# Cyclin-dependent kinase 13 (Cdk13) in Mus musculus

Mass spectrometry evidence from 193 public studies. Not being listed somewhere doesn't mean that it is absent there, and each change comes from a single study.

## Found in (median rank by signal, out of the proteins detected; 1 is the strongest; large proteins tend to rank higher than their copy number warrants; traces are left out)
  spinal cord macrophages [rank 660 of 8400 (1 study)]
  marginal zone B cells [rank 700 of 4900 (1 study)]
  splenic marginal zone B cells [rank 700 of 4900 (1 study)]
  microglia [rank 1200 of 6700 (4 studies, 560 to 2600)]
  round spermatids [rank 1200 of 6100 (2 studies, 930 to 1500)]
  B cells [rank 1300 of 6000 (3 studies, 1100 to 1600)]
  saliva [rank 900 of 2700 (1 study)]
  retina [rank 1500 of 7300 (3 studies, 1300 to 4400)]
  MutuDC cells [rank 1500 of 6400 (1 study)]
  peritoneal exudate cells [rank 1300 of 4700 (1 study)]
  splenic red pulp macrophages [rank 1600 of 6400 (1 study)]
  spleen B cells [rank 1500 of 5900 (2 studies, 1400 to 1700)]
  spermatogonia [rank 1700 of 7300 (1 study)]
  embryonic cerebral cortex [rank 1600 of 6200 (2 studies, 700 to 2600)]
  blood progenitor cells [rank 2000 of 8300 (1 study)]
  mast cells [rank 1800 of 6600 (1 study)]
  spermatocytes [rank 1800 of 7000 (1 study)]
  colon epithelium (Mus musculus with Citrobacter rodentium) [rank 1800 of 6300 (1 study)]
  E0771 cells [rank 1800 of 6000 (1 study)]
  natural killer cells [rank 1600 of 4600 (1 study)]
  embryo head [rank 2000 of 7400 (1 study)]
  Paneth cells (Mus musculus with Salmonella enterica) [rank 1600 of 4600 (1 study)]
  Paneth cells [rank 1600 of 4600 (1 study)]
  lymph node T cells [rank 2100 of 7000 (1 study)]
  peritoneal macrophages [rank 2000 of 6800 (1 study)]
  peritoneal mast cells [rank 1700 of 4700 (1 study)]
  MH22a cells [rank 2100 of 6300 (1 study)]
  RAW264.7 cells [rank 1500 of 2800 (1 study)]
  bone marrow [rank 2500 of 7600 (2 studies, 550 to 4400)]
  primary myoblasts [rank 2200 of 6000 (1 study)]
  colon epithelial cells [rank 2400 of 6800 (3 studies, 2300 to 3100)]
  B16-F10 cells [rank 2500 of 7400 (1 study)]
  activated splenocytes [rank 2100 of 5000 (1 study)]
  hepatoma cells [rank 2800 of 8600 (1 study)]
  thymus [rank 2800 of 7800 (3 studies, 2200 to 3400)]
  T cells [rank 2500 of 6100 (3 studies, 1500 to 3400)]
  cultured microglia [rank 2700 of 7000 (1 study)]
  CD8+ T cells [rank 2700 of 6800 (10 studies, middle half 2000 to 3500)]
  activated B cells [rank 3000 of 7800 (2 studies, 2900 to 3000)]
  Th2 cells [rank 2900 of 7200 (2 studies, 2700 to 3000)]
  intestinal epithelial cells [rank 2900 of 7300 (1 study)]
  naive CD8+ T cells [rank 2400 of 4700 (2 studies, 2300 to 2500)]
  bone marrow pro/pre-B cells [rank 2200 of 4200 (1 study)]
  KP-1 cells [rank 2100 of 3600 (1 study)]
  posterior presomitic mesoderm [rank 3000 of 7400 (1 study)]
  anterior presomitic mesoderm [rank 3100 of 7500 (1 study)]
  blood basophils [rank 2200 of 3700 (1 study)]
  induced regulatory T cells [rank 2300 of 3800 (1 study)]
  cortical neurons (Mus musculus with West Nile virus) [rank 2600 of 4800 (1 study)]
  AML cells [rank 2900 of 5600 (1 study)]
  cortical neurons [rank 2900 of 5500 (3 studies, 2800 to 3400)]
  ML-1 cells [rank 3300 of 7000 (1 study)]
  primary neurons [rank 3700 of 9200 (1 study)]
  somites [rank 3400 of 7500 (1 study)]
  NIH-3T3 cells [rank 3100 of 6200 (2 studies, 1600 to 4700)]
  Ba/F3 cells [rank 2900 of 5300 (2 studies, 2500 to 3300)]
  lung adenocarcinoma cells [rank 3000 of 5500 (1 study)]
  CD4+ T cells [rank 3400 of 7100 (5 studies, 850 to 4800)]
  BV-2 cells [rank 3400 of 7100 (2 studies, 3200 to 3600)]
  embryonic stem cells [rank 3200 of 6200 (12 studies, middle half 2900 to 3700)]
  γδT17 cells [rank 3200 of 6100 (1 study)]
  neural retina [rank 3000 of 5300 (1 study)]
  intestinal crypts [rank 2600 of 4100 (1 study)]
  preCFU-E bone marrow progenitors [rank 2800 of 4400 (1 study)]
  lung fibroblasts [rank 3500 of 7100 (1 study)]
  striatum [rank 4000 of 8800 (1 study)]
  embryonic fibroblasts [rank 3600 of 6900 (10 studies, middle half 2800 to 4200)]
  neocortex [rank 3100 of 5100 (1 study)]
  kidney [rank 4000 of 8700 (2 studies, 3900 to 4200)]
  bone marrow neutrophils [rank 2800 of 4100 (2 studies)]
  preMegE bone marrow progenitors [rank 2900 of 4200 (1 study)]
  C2C12 cells [rank 3800 of 7200 (1 study)]
  pluripotent stem cells [rank 3800 of 7000 (1 study)]
  small intestine [rank 3300 of 5200 (1 study)]
  liver [rank 3900 of 7200 (14 studies, middle half 3100 to 4300)]
  proximal colon [rank 3500 of 5900 (1 study)]
  cytotoxic T cells [rank 3700 of 6700 (4 studies, 3600 to 4000)]
  brain [rank 4300 of 8500 (4 studies, 2800 to 5200)]
  distal colon [rank 3600 of 6000 (1 study)]
  immortalized bone marrow-derived macrophages [rank 3300 of 5100 (1 study)]
  LM3 cells [rank 3600 of 5800 (1 study)]
  Th17 cells [rank 3700 of 6000 (1 study)]
  lung [rank 4300 of 7900 (3 studies, 1800 to 4900)]
  spleen [rank 4300 of 7800 (8 studies, middle half 3500 to 4400)]
  colon [rank 4600 of 8800 (3 studies, 1400 to 5000)]
  hepatocytes [rank 4100 of 7100 (2 studies, 3600 to 4600)]
  bone marrow-derived macrophages [rank 4000 of 6500 (3 studies, 2800 to 4300)]
  forebrain [rank 4300 of 7600 (1 study)]
  femur [rank 4000 of 6200 (1 study)]
  bone marrow inflammatory monocytes [rank 4100 of 6700 (1 study)]
  ileum [rank 4000 of 6100 (1 study)]
  head [rank 3900 of 5800 (1 study)]
  embryo [rank 3900 of 5700 (1 study)]
  ovary [rank 4600 of 7900 (1 study)]
  mini-oocytes [rank 4100 of 6000 (1 study)]
  glomeruli [rank 5200 of 9700 (1 study)]
  pancreatic islets [rank 4900 of 8500 (2 studies, 4800 to 5000)]
  astrocytes [rank 4200 of 6100 (1 study)]
  IMG microglial cells [rank 4700 of 7700 (2 studies, 4400 to 5000)]
  pelvis [rank 4200 of 6100 (1 study)]
  testis [rank 5100 of 8900 (2 studies, 2900 to 7300)]
  CGR8 cells [rank 4200 of 6000 (1 study)]
  pancreatic cancer cells [rank 4600 of 7100 (1 study)]
  fibroblasts [rank 4900 of 7900 (1 study)]
  forearm bone [rank 4400 of 6400 (1 study)]
  Hepa 1-6 cells [rank 5000 of 7800 (1 study)]
  muscle stem cells [rank 4700 of 6900 (1 study)]
  cerebral cortex [rank 4700 of 6800 (1 study)]
  large intestine [rank 4900 of 7300 (1 study)]

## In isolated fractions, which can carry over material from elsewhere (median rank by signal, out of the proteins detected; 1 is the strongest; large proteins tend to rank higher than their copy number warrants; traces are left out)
  pachytene/diplotene/diakinesis spermatocytes, chromatin [rank 270 of 2000 (1 study)]
  leptotene/zygotene spermatocytes, chromatin [rank 310 of 1700 (1 study)]
  embryonic stem cells, chromatin [rank 1100 of 5400 (2 studies, 660 to 1600)]
  C2C12 cells, nucleus [rank 1200 of 5800 (1 study)]
  early differentiated embryonic stem cells, chromatin [rank 1200 of 4200 (1 study)]
  pluripotent stem cells, chromatin [rank 1600 of 5600 (1 study)]

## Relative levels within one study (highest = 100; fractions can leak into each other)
  paw skin 100, dorsal root ganglion 25, sciatic nerve 18, dorsal spinal cord 7

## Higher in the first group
  Acly shRNA knockdown vs control [mouse C3H10T1/2 cells]: 1.7x (n=3)
  wild-type C. rodentium-attached cells (6 dpi) vs uninfected [EpCAM+ colonic epithelial cells sorted from distal colon of C57BL/6 mice]: 1.3x (n=3)
  CRM12 C. rodentium-attached cells (6 dpi) vs uninfected [EpCAM+ colonic epithelial cells sorted from distal colon of C57BL/6 mice]: 1.4x (n=3)
  LPS (24 h) vs untreated, in MARCKS knockout cells [immortalized mouse macrophages with CRISPR MARCKS knockout]: quantified only in KO LPS 24 h (n=3)
  wild-type Citrobacter rodentium infection vs uninfected [intestinal epithelial cells isolated from the colon of mice]: 1.3x (n=2)
  Foxn1 overexpression vs GFP control, both in hypoxia [cultured mouse keratinocytes co-cultured with dermal fibroblasts]: 1.6x
  spared nerve injury vs sham surgery, 14 days after [sciatic nerve of 4-week-old male mice]: 1.5x (n=6)
  early pachytene vs zygotene spermatocytes [sorted male germ cells from mouse testis]: 1.6x (n=3)

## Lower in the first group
  MYCi361 vs untreated, both activated [primary B cells from mouse lymph nodes]: 2.6x (n=3)
  anti-IgM (40 h) vs naive [B cells purified from lymph nodes of adult C57BL/6 mice]: 1.9x (n=3)
  anti-IgM + anti-CD40 (40 h) vs naive [B cells purified from lymph nodes of adult C57BL/6 mice]: 2.1x (n=3)
  anti-IgM + anti-CD40 + IL-4 (40 h) vs naive [B cells purified from lymph nodes of adult C57BL/6 mice]: 1.7x (n=3)
  Usp30 knockout vs wild type, IL-2 maintained [in vitro activated cytotoxic T lymphocytes from mouse, maintained in IL-2]: 1.6x (n=4)
  Usp30 knockout vs wild type, both restimulated with anti-CD3 for 4.5 h [in vitro activated cytotoxic T lymphocytes from mouse, maintained in IL-2]: 1.6x (n=4)
  day 3 vs day 0 of reprogramming, CYLD-deficient [mouse embryonic fibroblasts and early iPSC colonies during reprogramming with Yamanaka factors]: 1.6x (n=3)
  4 weeks vs 1 week of age [kidney of C57BL/6J mice]: 1.7x (n=10)
  liver-specific Lonp1 knockout vs wild type [liver of mice]: 1.9x (n=3)
  low arginine vs normal arginine medium, both with GCN2iB [mouse MBEC4 brain microvascular endothelial cells]: 1.5x (n=3)
  Ndufs4 knockout vs non-targeting control [allograft tumors of mouse melanoma cells grown in C57BL/6 mice]: 1.3x (n=4)
  ERK inhibitor (24 h) vs DMSO [primary myoblasts isolated from mouse gastrocnemius muscle and expanded in culture]: 2.5x (n=3)

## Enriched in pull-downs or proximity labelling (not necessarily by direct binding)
  Klf2 pull-down vs control pull-down [nuclear extracts of mouse embryonic stem cells incubated with beads]: 4.2x (n=2, technical repeats)
  full-length ZFP57-TurboID pull-down vs TurboID alone [streptavidin pull-downs of biotinylated proteins from nuclei of mouse embryonic stem cells]: 2x (n=4)
  biotin-labelled p300 proximity pull-down vs no-biotin control [streptavidin pull-downs from mouse gastruloids expressing a p300 proximity-labelling fusion]: 5.5x (n=3)
  TRIB3-tGFP pull-down vs tGFP alone [TurboGFP-Trap pull-downs from mouse IBA brown pre-adipocyte cells with doxycycline-inducible tGFP constructs]: 2.2x (n=3)
  BMAL1 pull-down vs IgG control, ZT4 [chromatin immunoprecipitates from formaldehyde-crosslinked lung of C57BL/6N mice]: 7.8x (n=3)
  MCM2-TurboID pull-down vs control [streptavidin pull-downs of biotinylated proteins from S-phase synchronized mouse NIH3T3 cells]: 5.6x (n=2)
  POLE3-TurboID pull-down vs control [streptavidin pull-downs of biotinylated proteins from S-phase synchronized mouse NIH3T3 cells]: 5x (n=2)

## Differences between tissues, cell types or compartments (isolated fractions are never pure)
  kidney vs liver, ZT4 [Mus musculus nuclear extract]: 1.6x lower (n=3)
  lung vs liver, ZT7 [Mus musculus nuclear extract]: 2.3x lower (n=3)

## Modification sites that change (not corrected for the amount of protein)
  S209 phosphorylation (Q69ZA1): pilocarpine-induced status epilepticus vs mock treatment, both 4 h after, diazepam given to both [hippocampus of adult male C57BL/6N mice]: 1.6x lower (n=4)
  S260 phosphorylation (Q69ZA1): TrkC D240A;D242A knock-in vs wild type [cortex of 4-6 week-old mice]: 1.3x lower (n=4)
  S260 phosphorylation (Q69ZA1): norepinephrine (30 min) vs untreated [isolated pancreatic islets of mice]: 1.5x lower (n=3)
  S316 phosphorylation (Q69ZA1): TNF vs untreated, both insulin-stimulated [mouse 3T3-L1 adipocytes differentiated in culture]: 1.6x lower (n=4)
  S316 phosphorylation (Q69ZA1): ruxolitinib and EPO vs EPO alone, wild-type JAK2 [mouse Ba/F3 pro-B cells expressing JAK2]: 2.4x higher (n=4)
  S318 phosphorylation (Q69ZA1): TNF vs untreated, both insulin-stimulated [mouse 3T3-L1 adipocytes differentiated in culture]: 1.6x lower (n=4)
  S318 phosphorylation (Q69ZA1): ruxolitinib and EPO vs EPO alone, wild-type JAK2 [mouse Ba/F3 pro-B cells expressing JAK2]: 2.3x higher (n=4)
  S326 phosphorylation (Q69ZA1): ruxolitinib and EPO vs EPO alone, wild-type JAK2 [mouse Ba/F3 pro-B cells expressing JAK2]: 1.7x higher (n=4)
  S329 phosphorylation (Q69ZA1): chronic insulin vs untreated, both insulin-stimulated [mouse 3T3-L1 adipocytes differentiated in culture]: 3.3x lower (n=4)
  S329 phosphorylation (Q69ZA1): HBSS starvation (1 h) vs fed DMEM, in ULK1-re-expressing cells [ULK1/ULK2 double knockout mouse embryonic fibroblasts]: 1.6x higher (n=5)
  S341 phosphorylation (Q69ZA1): 450 mOsm/l medium vs 350 mOsm/l control, both at 37 °C [quiescent primary lung fibroblasts from mice, grown to confluence in culture]: 1.4x higher (n=2)
  S341 and/or S343 phosphorylation (Q69ZA1): JAK2 V617F vs wild-type JAK2, both untreated [mouse Ba/F3 pro-B cells expressing JAK2]: 6.8x lower (n=4)
  S341 and/or S343 phosphorylation (Q69ZA1): EPO vs untreated, wild-type JAK2 [mouse Ba/F3 pro-B cells expressing JAK2]: 4.4x lower (n=4)
  S359 and/or S361 phosphorylation (Q69ZA1): chronic insulin vs untreated, both insulin-stimulated [mouse 3T3-L1 adipocytes differentiated in culture]: 1.6x lower (n=4)
  S359 and/or S361 phosphorylation (Q69ZA1): 450 mOsm/l medium vs 350 mOsm/l control, both at 37 °C [quiescent primary lung fibroblasts from mice, grown to confluence in culture]: 1.3x higher (n=2)
  S368 phosphorylation (Q69ZA1): enalapril and metoprolol vs saline, in sham-operated mice [left ventricle tissue of adult mice]: 1.9x higher (n=6)
  S396 phosphorylation (Q69ZA1): ruxolitinib and EPO vs EPO alone, wild-type JAK2 [mouse Ba/F3 pro-B cells expressing JAK2]: 1.7x higher (n=4)
  S398 phosphorylation (Q69ZA1): BVD-523 vs no inhibitor, Erk1 R84S, day 3 [mouse NIH3T3 cell clones stably expressing human Erk1]: 2.4x higher (n=3)
  S401 phosphorylation (Q69ZA1): insulin (100 nM, 10 min) vs no insulin, in chronic insulin-treated cells [mouse 3T3-L1 adipocytes differentiated in culture]: 14x lower (n=4)
  S401 phosphorylation (Q69ZA1): chronic insulin vs untreated, both insulin-stimulated [mouse 3T3-L1 adipocytes differentiated in culture]: 6.3x lower (n=4)
  S421 and/or S423 and/or S425 phosphorylation (Q69ZA1): dexamethasone vs untreated, both insulin-stimulated [mouse 3T3-L1 adipocytes differentiated in culture]: 2.1x higher (n=4)
  S438 phosphorylation (Q69ZA1): TNF vs untreated, both insulin-stimulated [mouse 3T3-L1 adipocytes differentiated in culture]: 4.9x lower (n=4)
  S438 phosphorylation (Q69ZA1): day 3 vs day 1 after plating, Erk1 R84H [mouse NIH3T3 cell clones stably expressing human Erk1]: 2.4x higher (n=3)
  S440 phosphorylation (Q69ZA1): TNF vs untreated, both insulin-stimulated [mouse 3T3-L1 adipocytes differentiated in culture]: 5x lower (n=4)
  S440 phosphorylation (Q69ZA1): day 3 vs day 1 after plating, Erk1 R84H [mouse NIH3T3 cell clones stably expressing human Erk1]: 2.7x higher (n=3)
  S526 phosphorylation (Q69ZA1): BCNU and auranofin (2 h) vs untreated, both stimulated with insulin [3T3-L1 adipocytes differentiated in culture from fibroblasts]: 1.9x lower (n=4)
  S526 phosphorylation (Q69ZA1): ruxolitinib and EPO vs EPO alone, wild-type JAK2 [mouse Ba/F3 pro-B cells expressing JAK2]: 2.5x higher (n=4)
  S526 phosphorylation (Q69ZA1): 32 °C vs 37 °C, both in 350 mOsm/l medium [quiescent primary lung fibroblasts from mice, grown to confluence in culture]: 1.4x higher (n=2)
  S526 phosphorylation (Q69ZA1): BVD-523 vs no inhibitor, Erk1 R84S, day 3 [mouse NIH3T3 cell clones stably expressing human Erk1]: 2.6x lower (n=3)
  T1056 phosphorylation (Q69ZA1): Ybx1 shRNA knockdown vs non-targeting shRNA [mouse Ba/F3 pro-B cells expressing JAK2 V617F]: 1.8x higher (n=4)
  T1056 phosphorylation (Q69ZA1): 1-NM-PP1 vs DMSO pretreatment, both with 4OHT induction [Erk1-knockout, Erk2-null mouse embryonic stem cells expressing analogue-sensitive Erk2 Q103A and inducible cRAF-ErT2]: 2x higher (n=3)
  T1056 and/or T1058 phosphorylation (Q69ZA1): insulin (100 nM, 10 min) vs no insulin, in dexamethasone-treated cells [mouse 3T3-L1 adipocytes differentiated in culture]: 2.9x lower (n=4)
  T1058 phosphorylation (Q69ZA1): insulin stimulation vs no insulin, both untreated [3T3-L1 adipocytes differentiated in culture from fibroblasts]: 2.7x lower (n=4)
  T1058 phosphorylation (Q69ZA1): LY2090314 (100 nM, 20 min) vs DMSO [mouse 3T3-L1 adipocytes differentiated in culture]: 3.7x lower (n=4)
  T1058 phosphorylation (Q69ZA1): Ybx1 shRNA knockdown vs non-targeting shRNA [mouse Ba/F3 pro-B cells expressing JAK2 V617F]: 1.7x higher (n=4)
  T1058 phosphorylation (Q69ZA1): 1-NM-PP1 vs DMSO pretreatment, both with 4OHT induction [Erk1-knockout, Erk2-null mouse embryonic stem cells expressing analogue-sensitive Erk2 Q103A and inducible cRAF-ErT2]: 2.1x higher (n=3)
  T1147 phosphorylation (Q69ZA1): EPO vs untreated, wild-type JAK2 [mouse Ba/F3 pro-B cells expressing JAK2]: 2.4x lower (n=4)
  T1147 phosphorylation (Q69ZA1): day 3 vs day 1 after plating, Erk1 R84H [mouse NIH3T3 cell clones stably expressing human Erk1]: 3.1x lower (n=3)
  T1225 phosphorylation (Q69ZA1): dexamethasone vs untreated, both unstimulated [mouse 3T3-L1 adipocytes differentiated in culture]: 1.9x lower (n=4)
  T871 phosphorylation (Q69ZA1): chronic insulin vs untreated, both insulin-stimulated [mouse 3T3-L1 adipocytes differentiated in culture]: 1.8x lower (n=4)
  T871 phosphorylation (Q69ZA1): TNF vs untreated, both unstimulated [mouse 3T3-L1 adipocytes differentiated in culture]: 1.7x lower (n=4)
  T871 phosphorylation (Q69ZA1): Fgfr2 lacking exon 18 overexpression vs GFP [mouse NMuMG mammary epithelial cells stably expressing the indicated construct]: quantified only in Fgfr2-dE18 (n=4)
  T871 phosphorylation (Q69ZA1): Fgfr2 lacking exon 18 vs full-length Fgfr2 [mouse NMuMG mammary epithelial cells stably expressing the indicated construct]: quantified only in Fgfr2-dE18 (n=4)
  Y400 and/or S401 phosphorylation (Q69ZA1): 32 °C vs 37 °C, both in 350 mOsm/l medium [quiescent primary lung fibroblasts from mice, grown to confluence in culture]: 1.5x lower (n=2)